PDI1 (protein disulfide-isomerase) in Candida albicans

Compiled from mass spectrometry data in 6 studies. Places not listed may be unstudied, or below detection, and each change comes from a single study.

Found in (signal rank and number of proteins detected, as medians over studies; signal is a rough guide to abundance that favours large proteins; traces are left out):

  cultured cells | rank 140 of 3600 (3 studies, 120 to 170)
  bone marrow-derived macrophages (Mus musculus with Candida albicans) | rank 400 of 9300 (1 study)

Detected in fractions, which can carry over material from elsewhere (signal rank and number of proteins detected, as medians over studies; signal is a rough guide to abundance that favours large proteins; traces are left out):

  cultured cells, mitochondria | rank 60 of 2000 (1 study)
  biofilm, extracellular vesicles | rank 76 of 400 (1 study)

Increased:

  Candida albicans SC5314 cells; Lee medium vs YNB minimal medium: 2.1× (n=4)